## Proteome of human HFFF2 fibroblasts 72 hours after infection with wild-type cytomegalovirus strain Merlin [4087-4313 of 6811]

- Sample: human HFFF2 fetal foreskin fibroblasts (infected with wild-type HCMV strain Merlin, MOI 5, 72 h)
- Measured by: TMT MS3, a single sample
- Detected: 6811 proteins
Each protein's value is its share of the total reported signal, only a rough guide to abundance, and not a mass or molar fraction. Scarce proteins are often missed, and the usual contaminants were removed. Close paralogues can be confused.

| Symbol | Protein name | Matched species | Share (ppm) |
| --- | --- | --- | --- |
| TKFC | Triokinase/FMN cyclase | Homo sapiens | 46 |
| NOCT | Nocturnin | Homo sapiens | 46 |
| RNF14 | E3 ubiquitin-protein ligase RNF14 | Homo sapiens | 45 |
| DPH2 | 2-(3-amino-3-carboxypropyl)histidine synthase subunit 2 | Homo sapiens | 45 |
| US26 | Protein US26 | Human cytomegalovirus | 45 |
| IGFBP5 | Insulin-like growth factor-binding protein 5 | Homo sapiens | 45 |
| C12orf57 | Protein C10 | Homo sapiens | 45 |
| FNTA | Protein farnesyltransferase/geranylgeranyltransferase type-1 subunit alpha | Homo sapiens | 45 |
| CDK13 | Cyclin-dependent kinase 13 | Homo sapiens | 45 |
| R3HDM4 | R3H domain-containing protein 4 | Homo sapiens | 45 |
| VAMP3 | Vesicle-associated membrane protein 3 | Homo sapiens | 45 |
| RPRD1B | Regulation of nuclear pre-mRNA domain-containing protein 1B | Homo sapiens | 45 |
| VTI1A | Vesicle transport through interaction with t-SNAREs homolog 1A | Homo sapiens | 45 |
| CD276 | CD276 antigen | Homo sapiens | 45 |
| MICOS10 | MICOS complex subunit MIC10 | Homo sapiens | 45 |
| TLK2 | Serine/threonine-protein kinase tousled-like 2 | Homo sapiens | 45 |
| RIOX1 | Ribosomal oxygenase 1 | Homo sapiens | 45 |
| WNK3 | Serine/threonine-protein kinase WNK3 | Homo sapiens | 45 |
| LRRC8D | Volume-regulated anion channel subunit LRRC8D | Homo sapiens | 45 |
| SLC30A1 | Proton-coupled zinc antiporter SLC30A1 | Homo sapiens | 45 |
| IGFBP2 | Insulin-like growth factor-binding protein 2 | Homo sapiens | 45 |
| GRAMD2B | GRAM domain-containing protein 2B | Homo sapiens | 45 |
| GPD1L | Glycerol-3-phosphate dehydrogenase 1-like protein | Homo sapiens | 45 |
| MOCS3 | Adenylyltransferase and sulfurtransferase MOCS3 | Homo sapiens | 45 |
| PVR | Poliovirus receptor | Homo sapiens | 45 |
| PIK3R2 | Phosphatidylinositol 3-kinase regulatory subunit beta | Homo sapiens | 45 |
| USF1 | Upstream stimulatory factor 1 | Homo sapiens | 45 |
| RAB3IL1 | Guanine nucleotide exchange factor for Rab-3A | Homo sapiens | 45 |
| IBTK | Inhibitor of Bruton tyrosine kinase | Homo sapiens | 45 |
| ULBP3 | UL16-binding protein 3 | Homo sapiens | 45 |
| FAS | Tumor necrosis factor receptor superfamily member 6 | Homo sapiens | 45 |
| PEX13 | Peroxisomal membrane protein PEX13 | Homo sapiens | 45 |
| GPX4 | Phospholipid hydroperoxide glutathione peroxidase GPX4 | Homo sapiens | 45 |
| QTRT2 | Queuine tRNA-ribosyltransferase accessory subunit 2 | Homo sapiens | 45 |
| THY1 | Thy-1 membrane glycoprotein | Homo sapiens | 45 |
| AKAP11 | A-kinase anchor protein 11 | Homo sapiens | 45 |
| CTCF | Transcriptional repressor CTCF | Homo sapiens | 45 |
| SPRYD4 | SPRY domain-containing protein 4 | Homo sapiens | 45 |
| RNASEL | 2-5A-dependent ribonuclease | Homo sapiens | 45 |
| CDK2AP1 | Cyclin-dependent kinase 2-associated protein 1 | Homo sapiens | 45 |
| TRIM24 | Transcription intermediary factor 1-alpha | Homo sapiens | 45 |
| ARMC10 | Armadillo repeat-containing protein 10 | Homo sapiens | 45 |
| PAXBP1 | PAX3- and PAX7-binding protein 1 | Homo sapiens | 45 |
| CYC1 | Cytochrome c1, heme protein, mitochondrial | Homo sapiens | 45 |
| MAK16 | Protein MAK16 homolog | Homo sapiens | 45 |
| UL27 | Protein UL27 | Human cytomegalovirus | 45 |
| LMTK2 | Serine/threonine-protein kinase LMTK2 | Homo sapiens | 45 |
| GAN | Gigaxonin | Homo sapiens | 45 |
| MOCS2 | Molybdopterin synthase catalytic subunit | Homo sapiens | 45 |
| CST3 | Cystatin-C | Homo sapiens | 45 |
| MRPL13 | Large ribosomal subunit protein uL13m | Homo sapiens | 45 |
| KIAA2013 | Uncharacterized protein KIAA2013 | Homo sapiens | 45 |
| RRAD | GTP-binding protein RAD | Homo sapiens | 45 |
| PSMD10 | 26S proteasome non-ATPase regulatory subunit 10 | Homo sapiens | 44 |
| TONSL | Tonsoku-like protein | Homo sapiens | 44 |
| URGCP | Up-regulator of cell proliferation | Homo sapiens | 44 |
| NOC4L | Nucleolar complex protein 4 homolog | Homo sapiens | 44 |
| NEURL4 | Neuralized-like protein 4 | Homo sapiens | 44 |
| LANCL2 | LanC-like protein 2 | Homo sapiens | 44 |
| SF3B5 | Splicing factor 3B subunit 5 | Homo sapiens | 44 |
| DYNLL2 | Dynein light chain 2, cytoplasmic | Homo sapiens | 44 |
| NUP42 | Nucleoporin NUP42 | Homo sapiens | 44 |
| NUBP1 | Cytosolic Fe-S cluster assembly factor NUBP1 | Homo sapiens | 44 |
| EDRF1 | Erythroid differentiation-related factor 1 | Homo sapiens | 44 |
| PHPT1 | 14 kDa phosphohistidine phosphatase | Homo sapiens | 44 |
| NIF3L1 | NIF3-like protein 1 | Homo sapiens | 44 |
| GNL3L | Guanine nucleotide-binding protein-like 3-like protein | Homo sapiens | 44 |
| MIA2 | Melanoma inhibitory activity protein 2 | Homo sapiens | 44 |
| CNRIP1 | CB1 cannabinoid receptor-interacting protein 1 | Homo sapiens | 44 |
| HAX1 | HCLS1-associated protein X-1 | Homo sapiens | 44 |
| FAM76B | Protein FAM76B | Homo sapiens | 44 |
| CASP1 | Caspase-1 | Homo sapiens | 44 |
| NRIP1 | Nuclear receptor-interacting protein 1 | Homo sapiens | 44 |
| NPEPL1 | Probable aminopeptidase NPEPL1 | Homo sapiens | 44 |
| ARPIN | Arpin | Homo sapiens | 44 |
| PHC2 | Polyhomeotic-like protein 2 | Homo sapiens | 44 |
| MEMO1 | Protein MEMO1 | Homo sapiens | 44 |
| SH3D19 | SH3 domain-containing protein 19 | Homo sapiens | 44 |
| SCLY | Selenocysteine lyase | Homo sapiens | 44 |
| TIMM21 | Mitochondrial import inner membrane translocase subunit Tim21 | Homo sapiens | 44 |
| MROH1 | Maestro heat-like repeat-containing protein family member 1 | Homo sapiens | 44 |
| SLC30A6 | Zinc transporter 6 | Homo sapiens | 44 |
| F11R | Junctional adhesion molecule A | Homo sapiens | 44 |
| MRPL10 | Large ribosomal subunit protein uL10m | Homo sapiens | 44 |
| ARF6 | ADP-ribosylation factor 6 | Homo sapiens | 44 |
| TBL1XR1 | F-box-like/WD repeat-containing protein TBL1XR1 | Homo sapiens | 44 |
| MEA1 | Male-enhanced antigen 1 | Homo sapiens | 44 |
| SEC22A | Vesicle-trafficking protein SEC22a | Homo sapiens | 44 |
| DCTN5 | Dynactin subunit 5 | Homo sapiens | 44 |
| GM2A | Ganglioside GM2 activator | Homo sapiens | 44 |
| AK4 | Adenylate kinase 4, mitochondrial | Homo sapiens | 44 |
| TENT4B | Terminal nucleotidyltransferase 4B | Homo sapiens | 44 |
| PIP4K2B | Phosphatidylinositol 5-phosphate 4-kinase type-2 beta | Homo sapiens | 44 |
| SS18 | Protein SSXT | Homo sapiens | 44 |
| FZR1 | Fizzy-related protein homolog | Homo sapiens | 44 |
| QNG1 | Queuosine 5'-phosphate N-glycosylase/hydrolase | Homo sapiens | 44 |
| LNPEP | Leucyl-cystinyl aminopeptidase | Homo sapiens | 44 |
| GABARAP | Gamma-aminobutyric acid receptor-associated protein | Homo sapiens | 44 |
| IP6K1 | Inositol hexakisphosphate kinase 1 | Homo sapiens | 44 |
| PARP12 | Protein mono-ADP-ribosyltransferase PARP12 | Homo sapiens | 43 |
| URB2 | Unhealthy ribosome biogenesis protein 2 homolog | Homo sapiens | 43 |
| KDSR | 3-ketodihydrosphingosine reductase | Homo sapiens | 43 |
| POLR2I | DNA-directed RNA polymerase II subunit RPB9 | Homo sapiens | 43 |
| TNFRSF11B | Tumor necrosis factor receptor superfamily member 11B | Homo sapiens | 43 |
| FAH | Fumarylacetoacetase | Homo sapiens | 43 |
| PRDM2 | PR domain zinc finger protein 2 | Homo sapiens | 43 |
| PHKB | Phosphorylase b kinase regulatory subunit beta | Homo sapiens | 43 |
| CASP6 | Caspase-6 | Homo sapiens | 43 |
| EIF1AD | Probable RNA-binding protein EIF1AD | Homo sapiens | 43 |
| CBX1 | Chromobox protein homolog 1 | Homo sapiens | 43 |
| ZDHHC13 | Palmitoyltransferase ZDHHC13 | Homo sapiens | 43 |
| LRCH2 | Leucine-rich repeat and calponin homology domain-containing protein 2 | Homo sapiens | 43 |
| CNOT9 | CCR4-NOT transcription complex subunit 9 | Homo sapiens | 43 |
| MRPL14 | Large ribosomal subunit protein uL14m | Homo sapiens | 43 |
| PAMR1 | Inactive serine protease PAMR1 | Homo sapiens | 43 |
| DCTN6 | Dynactin subunit 6 | Homo sapiens | 43 |
| PPP2R5B | Serine/threonine-protein phosphatase 2A 56 kDa regulatory subunit beta isoform | Homo sapiens | 43 |
| ATP7A | Copper-transporting ATPase 1 | Homo sapiens | 43 |
| SNUPN | Snurportin-1 | Homo sapiens | 43 |
| RRAS2 | Ras-related protein R-Ras2 | Homo sapiens | 43 |
| SAMD9L | Sterile alpha motif domain-containing protein 9-like | Homo sapiens | 43 |
| AP4E1 | AP-4 complex subunit epsilon-1 | Homo sapiens | 43 |
| CLASRP | CLK4-associating serine/arginine rich protein | Homo sapiens | 43 |
| CYP2U1 | Cytochrome P450 2U1 | Homo sapiens | 43 |
| CDK7 | Cyclin-dependent kinase 7 | Homo sapiens | 43 |
| MOB4 | MOB-like protein phocein | Homo sapiens | 43 |
| MTRR | Methionine synthase reductase | Homo sapiens | 43 |
| PRPF38B | Pre-mRNA-splicing factor 38B | Homo sapiens | 43 |
| NDUFA6 | NADH dehydrogenase [ubiquinone] 1 alpha subcomplex subunit 6 | Homo sapiens | 43 |
| MICAL2 | [F-actin]-monooxygenase MICAL2 | Homo sapiens | 43 |
| TOM1L2 | TOM1-like protein 2 | Homo sapiens | 43 |
| VPS13D | Intermembrane lipid transfer protein VPS13D | Homo sapiens | 43 |
| PAWR | PRKC apoptosis WT1 regulator protein | Homo sapiens | 43 |
| RBM15B | Putative RNA-binding protein 15B | Homo sapiens | 43 |
| LAMTOR5 | Ragulator complex protein LAMTOR5 | Homo sapiens | 43 |
| UL147 | Putative viral CXC chemokine 2 | Human cytomegalovirus | 43 |
| ELP6 | Elongator complex protein 6 | Homo sapiens | 43 |
| EIF2B5 | Translation initiation factor eIF2B subunit epsilon | Homo sapiens | 43 |
| TMOD2 | Tropomodulin-2 | Homo sapiens | 43 |
| LENG8 | Leukocyte receptor cluster member 8 | Homo sapiens | 42 |
| AKAP10 | A-kinase anchor protein 10, mitochondrial | Homo sapiens | 42 |
| HARS2 | Histidine--tRNA ligase, mitochondrial | Homo sapiens | 42 |
| HPF1 | Histone PARylation factor 1 | Homo sapiens | 42 |
| NID1 | Nidogen-1 | Homo sapiens | 42 |
| STEEP1 | STING ER exit protein | Homo sapiens | 42 |
| BRD9 | Bromodomain-containing protein 9 | Homo sapiens | 42 |
| AAGAB | Alpha- and gamma-adaptin-binding protein p34 | Homo sapiens | 42 |
| SLC38A10 | Solute carrier family 38 member 10 | Homo sapiens | 42 |
| LRRC41 | Leucine-rich repeat-containing protein 41 | Homo sapiens | 42 |
| PRKD1 | Serine/threonine-protein kinase D1 | Homo sapiens | 42 |
| UBAC1 | Ubiquitin-associated domain-containing protein 1 | Homo sapiens | 42 |
| CBL | E3 ubiquitin-protein ligase CBL | Homo sapiens | 42 |
| TAX1BP3 | Tax1-binding protein 3 | Homo sapiens | 42 |
| OSBPL1A | Oxysterol-binding protein-related protein 1 | Homo sapiens | 42 |
| NDUFB3 | NADH dehydrogenase [ubiquinone] 1 beta subcomplex subunit 3 | Homo sapiens | 42 |
| GLRX5 | Glutaredoxin-related protein 5, mitochondrial | Homo sapiens | 42 |
| KIRREL1 | Kin of IRRE-like protein 1 | Homo sapiens | 42 |
| PPP2R5E | Serine/threonine-protein phosphatase 2A 56 kDa regulatory subunit epsilon isoform | Homo sapiens | 42 |
| EXOC6B | Exocyst complex component 6B | Homo sapiens | 42 |
| MTMR10 | Myotubularin-related protein 10 | Homo sapiens | 42 |
| RAC2 | Ras-related C3 botulinum toxin substrate 2 | Homo sapiens | 42 |
| RALBP1 | RalA-binding protein 1 | Homo sapiens | 42 |
| PLEKHO2 | Pleckstrin homology domain-containing family O member 2 | Homo sapiens | 42 |
| TOPBP1 | DNA topoisomerase 2-binding protein 1 | Homo sapiens | 42 |
| FTL | Ferritin light chain | Homo sapiens | 42 |
| RPE | Ribulose-phosphate 3-epimerase | Homo sapiens | 42 |
| PLK1 | Serine/threonine-protein kinase PLK1 | Homo sapiens | 42 |
| MARCKSL1 | MARCKS-related protein | Homo sapiens | 42 |
| SPRY4 | Protein sprouty homolog 4 | Homo sapiens | 42 |
| UBA52 | Ubiquitin-ribosomal protein eL40 fusion protein | Homo sapiens | 42 |
| EVI5 | Ecotropic viral integration site 5 protein homolog | Homo sapiens | 42 |
| FRG1 | Protein FRG1 | Homo sapiens | 42 |
| CABIN1 | Calcineurin-binding protein cabin-1 | Homo sapiens | 42 |
| GOLPH3L | Golgi phosphoprotein 3-like | Homo sapiens | 42 |
| DCP1B | mRNA-decapping enzyme 1B | Homo sapiens | 42 |
| MED8 | Mediator of RNA polymerase II transcription subunit 8 | Homo sapiens | 42 |
| MTMR9 | Myotubularin-related protein 9 | Homo sapiens | 42 |
| TMEM205 | Transmembrane protein 205 | Homo sapiens | 42 |
| HSPA12A | Heat shock 70 kDa protein 12A | Homo sapiens | 42 |
| NISCH | Nischarin | Homo sapiens | 42 |
| ABHD10 | Palmitoyl-protein thioesterase ABHD10, mitochondrial | Homo sapiens | 42 |
| MAN1A2 | Mannosyl-oligosaccharide 1,2-alpha-mannosidase IB | Homo sapiens | 42 |
| ZNF687 | Zinc finger protein 687 | Homo sapiens | 42 |
| STAT5A | Signal transducer and activator of transcription 5A | Homo sapiens | 42 |
| MICAL3 | [F-actin]-monooxygenase MICAL3 | Homo sapiens | 42 |
| PDRG1 | p53 and DNA damage-regulated protein 1 | Homo sapiens | 42 |
| KIF22 | Kinesin-like protein KIF22 | Homo sapiens | 42 |
| KIF21A | Kinesin-like protein KIF21A | Homo sapiens | 42 |
| CLNS1A | Methylosome subunit pICln | Homo sapiens | 42 |
| AFG2B | ATPase family gene 2 protein homolog B | Homo sapiens | 42 |
| TRMT112 | Multifunctional methyltransferase subunit TRM112-like protein | Homo sapiens | 41 |
| AMPH | Amphiphysin | Homo sapiens | 41 |
| TERF2 | Telomeric repeat-binding factor 2 | Homo sapiens | 41 |
| POLR3D | DNA-directed RNA polymerase III subunit RPC4 | Homo sapiens | 41 |
| PCYOX1L | Prenylcysteine oxidase 1-like | Homo sapiens | 41 |
| MFN1 | Mitofusin-1 | Homo sapiens | 41 |
| C11orf68 | UPF0696 protein C11orf68 | Homo sapiens | 41 |
| MYO5B | Unconventional myosin-Vb | Homo sapiens | 41 |
| NXT1 | NTF2-related export protein 1 | Homo sapiens | 41 |
| GSTT2 | Glutathione S-transferase theta-2 | Homo sapiens | 41 |
| MBD1 | Methyl-CpG-binding domain protein 1 | Homo sapiens | 41 |
| SCAMP3 | Secretory carrier-associated membrane protein 3 | Homo sapiens | 41 |
| PFKFB4 | 6-phosphofructo-2-kinase/fructose-2,6-bisphosphatase 4 | Homo sapiens | 41 |
| PEX3 | Peroxisomal biogenesis factor 3 | Homo sapiens | 41 |
| MACO1 | Macoilin | Homo sapiens | 41 |
| MYD88 | Myeloid differentiation primary response protein MyD88 | Homo sapiens | 41 |
| WDR41 | WD repeat-containing protein 41 | Homo sapiens | 41 |
| SPG11 | Spatacsin | Homo sapiens | 41 |
| PRCC | Proline-rich protein PRCC | Homo sapiens | 41 |
| PSMF1 | Proteasome inhibitor PI31 subunit | Homo sapiens | 41 |
| DTD1 | D-aminoacyl-tRNA deacylase 1 | Homo sapiens | 41 |
| MPC2 | Mitochondrial pyruvate carrier 2 | Homo sapiens | 41 |
| UBAC2 | Ubiquitin-associated domain-containing protein 2 | Homo sapiens | 41 |
| ZC3HAV1L | Zinc finger CCCH-type antiviral protein 1-like | Homo sapiens | 41 |
| R3HCC1L | Coiled-coil domain-containing protein R3HCC1L | Homo sapiens | 41 |
| IPO13 | Importin-13 | Homo sapiens | 41 |
| YY1 | Transcriptional repressor protein YY1 | Homo sapiens | 41 |
| ARHGAP10 | Rho GTPase-activating protein 10 | Homo sapiens | 41 |
| MGAT5 | Alpha-1,6-mannosylglycoprotein 6-beta-N-acetylglucosaminyltransferase A | Homo sapiens | 41 |
| ARHGEF10L | Rho guanine nucleotide exchange factor 10-like protein | Homo sapiens | 41 |
| TENM3 | Teneurin-3 | Homo sapiens | 41 |
| EYA3 | Protein phosphatase EYA3 | Homo sapiens | 41 |
| SMNDC1 | Survival of motor neuron-related-splicing factor 30 | Homo sapiens | 41 |
| FBXO9 | F-box only protein 9 | Homo sapiens | 41 |
| ITSN2 | Intersectin-2 | Homo sapiens | 41 |
| TANK | TRAF family member-associated NF-kappa-B activator | Homo sapiens | 41 |
| GABARAPL1 | Gamma-aminobutyric acid receptor-associated protein-like 1 | Homo sapiens | 41 |